39 kDa FK506-binding nuclear protein (Fkbp39), Drosophila melanogaster [P54397]

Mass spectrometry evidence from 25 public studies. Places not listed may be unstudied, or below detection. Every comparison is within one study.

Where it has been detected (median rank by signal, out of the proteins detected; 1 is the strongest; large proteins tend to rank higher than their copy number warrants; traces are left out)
- prepupa; no. 430 of 6900 (1 study)
- embryo; no. 250 of 1600 (1 study)
- S2 cells; no. 290 of 1400 (1 study)
- testis; no. 600 of 5700 (1 study)
- S2 cells (Drosophila melanogaster with Cricket paralysis virus); no. 220 of 750 (2 studies, 84 to 360)
- preblastoderm embryo extract; no. 410 of 2500 (1 study)
- larva; no. 700 of 5100 (2 studies, 340 to 1100)
- male accessory gland; no. 460 of 1500 (1 study)
- whole body; no. 900 of 4900 (2 studies, 690 to 1100)
- S2R+ cells; no. 980 of 4200 (1 study)
- trachea; no. 410 of 700 (1 study)
- midgut; no. 760 of 1900 (2 studies, 750 to 760)
- flight muscle; no. 960 of 2200 (1 study)
- head; no. 1400 of 4600 (4 studies, 510 to 1700)
- female reproductive tract; no. 860 of 1700 (1 study)

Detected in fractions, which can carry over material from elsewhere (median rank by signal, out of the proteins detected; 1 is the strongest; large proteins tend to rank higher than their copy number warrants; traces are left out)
- L2-4 cells, final pellet; no. 5 of 3300 (1 study)
- embryo, nucleus; no. 6 of 3600 (1 study)
- Kc167 cells, nucleus; no. 56 of 3600 (1 study)
- L2-4 cells, soluble nuclear extract; no. 120 of 3800 (1 study)
- L2-4 cells, chromatin; no. 120 of 3400 (1 study)
- L2-4 cells, membranes; no. 130 of 3900 (1 study)
- embryo, nuclear matrix; no. 99 of 1300 (1 study)
- L2-4 cells, cytoplasm; no. 160 of 3300 (1 study)
- ovarian somatic cells, chromatin; no. 92 of 690 (1 study)
- S2 cells, lipid droplets; no. 310 of 4100 (1 study)

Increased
- Fl(2)d knockdown vs lacZ control knockdown — Drosophila S2R+ cells — 1.6× (n=4)

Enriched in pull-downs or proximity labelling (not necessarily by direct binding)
- catalytic-dead FLAG-HA-dSetDB1 pull-down vs control pull-down — anti-FLAG pull-downs from nuclear extracts of Drosophila melanogaster early embryos — 2.3× (n=3)
- double-stranded ISD vs single-stranded ISD DNA — nucleic acid affinity pull-downs from lysates of whole Drosophila melanogaster flies — 8.3× (n=3)